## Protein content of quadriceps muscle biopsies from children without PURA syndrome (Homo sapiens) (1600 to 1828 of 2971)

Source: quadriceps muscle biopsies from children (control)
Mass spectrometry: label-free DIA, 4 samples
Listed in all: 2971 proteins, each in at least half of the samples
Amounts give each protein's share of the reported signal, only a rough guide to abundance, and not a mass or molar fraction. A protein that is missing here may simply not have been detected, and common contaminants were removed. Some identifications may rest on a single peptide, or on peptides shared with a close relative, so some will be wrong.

rank,symbol,accession,protein_name,abundance (ppm),found_in
1600,LSM2,Q9Y333,U6 snRNA-associated Sm-like protein LSm2,8.5,4/4
1601,ILF2,Q12905,Interleukin enhancer-binding factor 2,8.4,4/4
1602,SEC61B,P60468,Protein transport protein Sec61 subunit beta,8.4,4/4
1603,SEC11A,P67812,Signal peptidase complex catalytic subunit SEC11A,8.4,4/4
1604,HDHD5,Q9BXW7,Haloacid dehalogenase-like hydrolase domain-containing 5,8.4,4/4
1605,DNAJA4,Q8WW22,DnaJ homolog subfamily A member 4,8.4,4/4
1606,RTCA,O00442,RNA 3'-terminal phosphate cyclase,8.4,4/4
1607,DYNC1I2,Q13409,Cytoplasmic dynein 1 intermediate chain 2,8.3,4/4
1608,ASPA,P45381,Aspartoacylase,8.3,4/4
1609,TOMM70,O94826,Mitochondrial import receptor subunit TOM70,8.3,4/4
1610,EIF3I,Q13347,Eukaryotic translation initiation factor 3 subunit I,8.3,4/4
1611,DCTN1,Q14203,Dynactin subunit 1,8.3,4/4
1612,CD81,P60033,CD81 antigen,8.2,4/4
1613,SNRPA,P09012,U1 small nuclear ribonucleoprotein A,8.2,4/4
1614,TFG,Q92734,Protein TFG,8.2,4/4
1615,GPX4,P36969,Phospholipid hydroperoxide glutathione peroxidase GPX4,8.2,4/4
1616,AQP4,P55087,Aquaporin-4,8.2,4/4
1617,MINK1,Q8N4C8,Misshapen-like kinase 1,8.2,3/4
1618,CAND1,Q86VP6,Cullin-associated NEDD8-dissociated protein 1,8.2,4/4
1619,ARPP19,P56211,cAMP-regulated phosphoprotein 19,8.2,4/4
1620,NIT2,Q9NQR4,Omega-amidase NIT2,8.1,4/4
1621,IPO7,O95373,Importin-7,8.1,4/4
1622,CPNE3,O75131,Copine-3,8.1,4/4
1623,NUDCD2,Q8WVJ2,NudC domain-containing protein 2,8.1,4/4
1624,IGKV3D-20,A0A0C4DH25,Immunoglobulin kappa variable 3D-20,8.1,3/4
1625,COASY,Q13057,Bifunctional coenzyme A synthase,8.1,4/4
1626,TMX4,Q9H1E5,Thioredoxin-related transmembrane protein 4,8.1,4/4
1627,HSPBP1,Q9NZL4,Hsp70-binding protein 1,8.1,4/4
1628,GSPT1,P15170,Eukaryotic peptide chain release factor GTP-binding subunit ERF3A,8.1,4/4
1629,PLG,P00747,Plasminogen,8,4/4
1630,BTF3L4,Q96K17,Transcription factor BTF3 homolog 4,8,4/4
1631,FAHD2A,Q96GK7,"Oxaloacetate tautomerase FAHD2A, mitochondrial",8,4/4
1632,C1QB,P02746,Complement C1q subcomponent subunit B,8,4/4
1633,SCP2,P22307,Sterol carrier protein 2,8,4/4
1634,MFN2,O95140,Mitofusin-2,8,4/4
1635,GART,P22102,Trifunctional purine biosynthetic protein adenosine-3,8,4/4
1636,SMC1A,Q14683,Structural maintenance of chromosomes protein 1A,8,4/4
1637,EDF1,O60869,Endothelial differentiation-related factor 1,8,4/4
1638,FSD2,A1L4K1,Fibronectin type III and SPRY domain-containing protein 2,8,4/4
1639,DEK,P35659,Protein DEK,7.9,4/4
1640,TFRC,P02786,Transferrin receptor protein 1,7.9,4/4
1641,DNAJC11,Q9NVH1,DnaJ homolog subfamily C member 11,7.9,4/4
1642,VWF,P04275,von Willebrand factor,7.9,4/4
1643,CD9,P21926,CD9 antigen,7.9,4/4
1644,MAT2B,Q9NZL9,Methionine adenosyltransferase 2 subunit beta,7.9,4/4
1645,VARS1,P26640,Valine--tRNA ligase,7.9,4/4
1646,RPL32,P62910,Large ribosomal subunit protein eL32,7.9,4/4
1647,PACSIN2,Q9UNF0,Protein kinase C and casein kinase substrate in neurons protein 2,7.9,4/4
1648,FAM98A,Q8NCA5,Protein FAM98A,7.8,4/4
1649,TXNRD1,Q16881,"Thioredoxin reductase 1, cytoplasmic",7.8,4/4
1650,PMM2,O15305,Phosphomannomutase 2,7.8,3/4
1651,PMPCB,O75439,Mitochondrial-processing peptidase subunit beta,7.8,3/4
1652,MTIF2,P46199,"Translation initiation factor IF-2, mitochondrial",7.8,4/4
1653,SLC16A1,P53985,Monocarboxylate transporter 1,7.8,4/4
1654,RBKS,Q9H477,Ribokinase,7.8,4/4
1655,CTTN,Q14247,Src substrate cortactin,7.8,4/4
1656,HEBP1,Q9NRV9,Heme-binding protein 1,7.8,4/4
1657,ABCF1,Q8NE71,ATP-binding cassette sub-family F member 1,7.8,4/4
1658,PALMD,Q9NP74,Palmdelphin,7.8,4/4
1659,ZYX,Q15942,Zyxin,7.8,4/4
1660,PCCB,P05166,"Propionyl-CoA carboxylase beta chain, mitochondrial",7.8,4/4
1661,SLC25A42,Q86VD7,Mitochondrial coenzyme A transporter SLC25A42,7.8,3/4
1662,AFM,P43652,Afamin,7.8,4/4
1663,STMN1,P16949,Stathmin,7.7,3/4
1664,PPP2R5D,Q14738,Serine/threonine-protein phosphatase 2A 56 kDa regulatory subunit delta isoform,7.7,4/4
1665,ABCE1,P61221,ATP-binding cassette sub-family E member 1,7.7,4/4
1666,PTGR1,Q14914,Prostaglandin reductase 1,7.7,3/4
1667,GPC1,P35052,Glypican-1,7.7,4/4
1668,RAB12,Q6IQ22,Ras-related protein Rab-12,7.7,4/4
1669,FXN,Q16595,"Frataxin, mitochondrial",7.7,3/4
1670,AGO2,Q9UKV8,Protein argonaute-2,7.7,4/4
1671,NIF3L1,Q9GZT8,NIF3-like protein 1,7.7,4/4
1672,IARS1,P41252,"Isoleucine--tRNA ligase, cytoplasmic",7.6,4/4
1673,TNPO1,Q92973,Transportin-1,7.6,4/4
1674,UBE2K,P61086,Ubiquitin-conjugating enzyme E2 K,7.6,4/4
1675,YKT6,O15498,Synaptobrevin homolog YKT6,7.6,4/4
1676,MAGOH,P61326,Protein mago nashi homolog,7.6,3/4
1677,RPL23A,P62750,Large ribosomal subunit protein uL23,7.6,4/4
1678,HBS1L,Q9Y450,HBS1-like protein,7.6,4/4
1679,FAHD1,Q6P587,"Oxaloacetate tautomerase FAHD1, mitochondrial",7.5,4/4
1680,S100A11,P31949,Protein S100-A11,7.5,4/4
1681,UFM1,P61960,Ubiquitin-fold modifier 1,7.5,4/4
1682,HSDL1,Q3SXM5,Inactive hydroxysteroid dehydrogenase-like protein 1,7.5,3/4
1683,SNX9,Q9Y5X1,Sorting nexin-9,7.5,4/4
1684,TOMM40,O96008,Mitochondrial import receptor subunit TOM40 homolog,7.5,4/4
1685,COL12A1,Q99715,Collagen alpha-1(XII) chain,7.4,4/4
1686,TPR,P12270,Nucleoprotein TPR,7.4,4/4
1687,RBM24/RBM38,Q9BX46,RNA-binding protein 24,7.4,3/4
1688,RRAGA,Q7L523,Ras-related GTP-binding protein A,7.4,4/4
1689,LUC7L2,Q9Y383,Putative RNA-binding protein Luc7-like 2,7.4,4/4
1690,MTX1,Q13505,Metaxin-1,7.4,4/4
1691,TSG101,Q99816,Tumor susceptibility gene 101 protein,7.4,4/4
1692,JAGN1,Q8N5M9,Protein jagunal homolog 1,7.4,4/4
1693,EPB42,P16452,Protein 4.2,7.4,4/4
1694,CAPG,P40121,Macrophage-capping protein,7.3,4/4
1695,NUBP2,Q9Y5Y2,Cytosolic Fe-S cluster assembly factor NUBP2,7.3,4/4
1696,ITGB1BP2,Q9UKP3,Integrin beta-1-binding protein 2,7.3,4/4
1697,YARS1,P54577,"Tyrosine--tRNA ligase, cytoplasmic",7.3,4/4
1698,MAPK9,P45984,Mitogen-activated protein kinase 9,7.3,4/4
1699,RUVBL2,Q9Y230,RuvB-like 2,7.3,4/4
1700,AP1B1,Q10567,AP-1 complex subunit beta-1,7.3,4/4
1701,CHMP6,Q96FZ7,Charged multivesicular body protein 6,7.3,4/4
1702,UQCC1,Q9NVA1,Ubiquinol-cytochrome c reductase complex assembly factor 1,7.3,4/4
1703,TRIM28,Q13263,Transcription intermediary factor 1-beta,7.3,4/4
1704,PIP4K2B,P78356,Phosphatidylinositol 5-phosphate 4-kinase type-2 beta,7.3,4/4
1705,S100A9,P06702,Protein S100-A9,7.2,4/4
1706,GAA,P10253,Lysosomal alpha-glucosidase,7.2,4/4
1707,DDX3X,O00571,ATP-dependent RNA helicase DDX3X,7.2,4/4
1708,PRKAA1,Q13131,5'-AMP-activated protein kinase catalytic subunit alpha-1,7.2,4/4
1709,RANBP1,P43487,Ran-specific GTPase-activating protein,7.2,4/4
1710,PGRMC1,O00264,Membrane-associated progesterone receptor component 1,7.2,4/4
1711,PDP1,Q9P0J1,"[Pyruvate dehydrogenase [acetyl-transferring]]-phosphatase 1, mitochondrial",7.1,4/4
1712,HMGA1,P17096,High mobility group protein HMG-I/HMG-Y,7.1,3/4
1713,WDR77,Q9BQA1,Methylosome protein WDR77,7.1,4/4
1714,NAE1,Q13564,NEDD8-activating enzyme E1 regulatory subunit,7.1,4/4
1715,OSBPL1A,Q9BXW6,Oxysterol-binding protein-related protein 1,7.1,4/4
1716,CDNF,Q49AH0,Cerebral dopamine neurotrophic factor,7.1,4/4
1717,SF3A3,Q12874,Splicing factor 3A subunit 3,7.1,4/4
1718,DMAC2L,Q99766,"ATP synthase subunit s, mitochondrial",7.1,3/4
1719,NSDHL,Q15738,"Sterol-4-alpha-carboxylate 3-dehydrogenase, decarboxylating",7.1,4/4
1720,SNX2,O60749,Sorting nexin-2,7.1,4/4
1721,STX4,Q12846,Syntaxin-4,7,4/4
1722,CST3,P01034,Cystatin-C,7,4/4
1723,GLRX3,O76003,Glutaredoxin-3,7,4/4
1724,NUBP1,P53384,Cytosolic Fe-S cluster assembly factor NUBP1,7,4/4
1725,HLA-DRB1,P01911,"HLA class II histocompatibility antigen, DRB1 beta chain",7,4/4
1726,RER1,O15258,Protein RER1,7,4/4
1727,MRPS16,Q9Y3D3,Small ribosomal subunit protein bS16m,7,3/4
1728,SEPTIN11,Q9NVA2,Septin-11,7,4/4
1729,PRKRA,O75569,Interferon-inducible double-stranded RNA-dependent protein kinase activator A,7,4/4
1730,AP2A2,O94973,AP-2 complex subunit alpha-2,7,4/4
1731,RBM8A,Q9Y5S9,RNA-binding protein 8A,7,4/4
1732,ERAP1,Q9NZ08,Endoplasmic reticulum aminopeptidase 1,7,4/4
1733,HPRT1,P00492,Hypoxanthine-guanine phosphoribosyltransferase,7,4/4
1734,PUF60,Q9UHX1,Poly(U)-binding-splicing factor PUF60,6.9,4/4
1735,WBP2,Q969T9,WW domain-binding protein 2,6.9,4/4
1736,BCKDHA,P12694,"2-oxoisovalerate dehydrogenase subunit alpha, mitochondrial",6.9,4/4
1737,UFC1,Q9Y3C8,Ubiquitin-fold modifier-conjugating enzyme 1,6.9,4/4
1738,PDXK,O00764,Pyridoxal kinase,6.9,4/4
1739,GNA11,P29992,Guanine nucleotide-binding protein subunit alpha-11,6.9,4/4
1740,RUVBL1,Q9Y265,RuvB-like 1,6.9,4/4
1741,IGHV2-70D,A0A0C4DH43,Immunoglobulin heavy variable 2-70D,6.9,2/4
1742,RAB5C,P51148,Ras-related protein Rab-5C,6.9,4/4
1743,ALDH16A1,Q8IZ83,Aldehyde dehydrogenase family 16 member A1,6.9,3/4
1744,OLFML3,Q9NRN5,Olfactomedin-like protein 3,6.9,3/4
1745,MRPL22,Q9NWU5,Large ribosomal subunit protein uL22m,6.9,4/4
1746,FN3K,Q9H479,Fructosamine-3-kinase,6.8,4/4
1747,SMAP,O00193,Small acidic protein,6.8,4/4
1748,CDIPT,O14735,CDP-diacylglycerol--inositol 3-phosphatidyltransferase,6.8,4/4
1749,FBXO7,Q9Y3I1,F-box only protein 7,6.8,4/4
1750,CRK,P46108,Adapter molecule crk,6.8,4/4
1751,HMGN4,O00479,High mobility group nucleosome-binding domain-containing protein 4,6.8,4/4
1752,PLAA,Q9Y263,Phospholipase A-2-activating protein,6.8,4/4
1753,APOA2,P02652,Apolipoprotein A-II,6.8,4/4
1754,RRAS2,P62070,Ras-related protein R-Ras2,6.8,4/4
1755,ADD3,Q9UEY8,Gamma-adducin,6.8,4/4
1756,ESYT2,A0FGR8,Extended synaptotagmin-2,6.8,4/4
1757,SARNP,P82979,SAP domain-containing ribonucleoprotein,6.8,4/4
1758,ICMT,O60725,Protein-S-isoprenylcysteine O-methyltransferase,6.7,4/4
1759,HIKESHI,Q53FT3,Protein Hikeshi,6.7,4/4
1760,SQSTM1,Q13501,Sequestosome-1,6.7,4/4
1761,FBL,P22087,rRNA 2'-O-methyltransferase fibrillarin,6.7,4/4
1762,RPA2,P15927,Replication protein A 32 kDa subunit,6.7,4/4
1763,CENPV,Q7Z7K6,Centromere protein V,6.7,4/4
1764,HMGN2,P05204,Non-histone chromosomal protein HMG-17,6.7,4/4
1765,GFM1,Q96RP9,"Elongation factor G, mitochondrial",6.7,4/4
1766,CPNE1,Q99829,Copine-1,6.7,4/4
1767,APOB,P04114,Apolipoprotein B-100,6.7,4/4
1768,TMEM167A,Q8TBQ9,Protein kish-A,6.7,4/4
1769,CLUH,O75153,Clustered mitochondria protein homolog,6.7,4/4
1770,SCRN2,Q96FV2,Secernin-2,6.7,4/4
1771,PLS3,P13797,Plastin-3,6.7,4/4
1772,VKORC1L1,Q8N0U8,Vitamin K epoxide reductase complex subunit 1-like protein 1,6.7,4/4
1773,AP1M1,Q9BXS5,AP-1 complex subunit mu-1,6.6,4/4
1774,WARS1,P23381,"Tryptophan--tRNA ligase, cytoplasmic",6.6,4/4
1775,PSMC5,P62195,26S proteasome regulatory subunit 8,6.6,4/4
1776,PAK1,Q13153,Serine/threonine-protein kinase PAK 1,6.6,4/4
1777,PRKAG1,P54619,5'-AMP-activated protein kinase subunit gamma-1,6.6,4/4
1778,NPLOC4,Q8TAT6,Nuclear protein localization protein 4 homolog,6.6,4/4
1779,GCLM,P48507,Glutamate--cysteine ligase regulatory subunit,6.6,4/4
1780,ARPC1A,Q92747,Actin-related protein 2/3 complex subunit 1A,6.6,4/4
1781,PLA2G4C,Q9UP65,Cytosolic phospholipase A2 gamma,6.6,3/4
1782,ITGA1,P56199,Integrin alpha-1,6.6,4/4
1783,RDH14,Q9HBH5,Retinol dehydrogenase 14,6.6,4/4
1784,SEC23A,Q15436,Protein transport protein Sec23A,6.6,4/4
1785,TRIM54,Q9BYV2,Tripartite motif-containing protein 54,6.6,4/4
1786,OPTN,Q96CV9,Optineurin,6.5,4/4
1787,TIMM21,Q9BVV7,Mitochondrial import inner membrane translocase subunit Tim21,6.5,4/4
1788,SLC41A3,Q96GZ6,Solute carrier family 41 member 3,6.5,4/4
1789,ABHD16A,O95870,Phosphatidylserine lipase ABHD16A,6.5,4/4
1790,TIMM44,O43615,Mitochondrial import inner membrane translocase subunit TIM44,6.5,4/4
1791,PPP2R5A,Q15172,Serine/threonine-protein phosphatase 2A 56 kDa regulatory subunit alpha isoform,6.5,4/4
1792,MICU1,Q9BPX6,"Calcium uptake protein 1, mitochondrial",6.5,4/4
1793,CTDNEP1,O95476,CTD nuclear envelope phosphatase 1,6.5,3/4
1794,TMEM230,Q96A57,Transmembrane protein 230,6.5,4/4
1795,APEX1,P27695,DNA repair nuclease/redox regulator APEX1,6.5,4/4
1796,DCPS,Q96C86,m7GpppX diphosphatase,6.5,4/4
1797,ADPRS,Q9NX46,ADP-ribosylhydrolase ARH3,6.5,4/4
1798,PRPS1,P60891,Ribose-phosphate pyrophosphokinase 1,6.5,4/4
1799,HDGFL2,Q7Z4V5,Hepatoma-derived growth factor-related protein 2,6.5,4/4
1800,RPS27,P42677,Small ribosomal subunit protein eS27,6.5,4/4
1801,TMEM43,Q9BTV4,Transmembrane protein 43,6.4,4/4
1802,TATDN1,Q6P1N9,Deoxyribonuclease TATDN1,6.4,4/4
1803,AHCTF1,Q8WYP5,Protein ELYS,6.4,4/4
1804,PLIN2,Q99541,Perilipin-2,6.4,4/4
1805,UCHL5,Q9Y5K5,Ubiquitin carboxyl-terminal hydrolase isozyme L5,6.4,4/4
1806,PDIA5,Q14554,Protein disulfide-isomerase A5,6.4,3/4
1807,PODXL,O00592,Podocalyxin,6.4,3/4
1808,U2AF2,P26368,Splicing factor U2AF 65 kDa subunit,6.4,4/4
1809,TIMM50,Q3ZCQ8,Mitochondrial import inner membrane translocase subunit TIM50,6.4,4/4
1810,EIF3K,Q9UBQ5,Eukaryotic translation initiation factor 3 subunit K,6.4,4/4
1811,NUDT21,O43809,Cleavage and polyadenylation specificity factor subunit 5,6.4,3/4
1812,LMO7,Q8WWI1,LIM domain only protein 7,6.4,4/4
1813,PARVA,Q9NVD7,Alpha-parvin,6.4,4/4
1814,THBS1,P07996,Thrombospondin-1,6.4,3/4
1815,TMED5,Q9Y3A6,Transmembrane emp24 domain-containing protein 5,6.3,4/4
1816,SNX12,Q9UMY4,Sorting nexin-12,6.3,4/4
1817,HDDC2,Q7Z4H3,5'-deoxynucleotidase HDDC2,6.3,4/4
1818,TCEA3,O75764,Transcription elongation factor A protein 3,6.3,3/4
1819,UBE3A,Q05086,Ubiquitin-protein ligase E3A,6.3,4/4
1820,PTGR3,Q8N4Q0,Prostaglandin reductase 3,6.3,3/4
1821,MATN2,O00339,Matrilin-2,6.3,3/4
1822,ISOC2,Q96AB3,Isochorismatase domain-containing protein 2,6.3,4/4
1823,PLIN5,Q00G26,Perilipin-5,6.3,4/4
1824,DHRS11,Q6UWP2,Dehydrogenase/reductase SDR family member 11,6.3,4/4
1825,PNPT1,Q8TCS8,"Polyribonucleotide nucleotidyltransferase 1, mitochondrial",6.3,4/4
1826,RMDN1,Q96DB5,Regulator of microtubule dynamics protein 1,6.3,4/4
1827,S100A1,P23297,Protein S100-A1,6.3,4/4
1828,SLK,Q9H2G2,STE20-like serine/threonine-protein kinase,6.3,3/4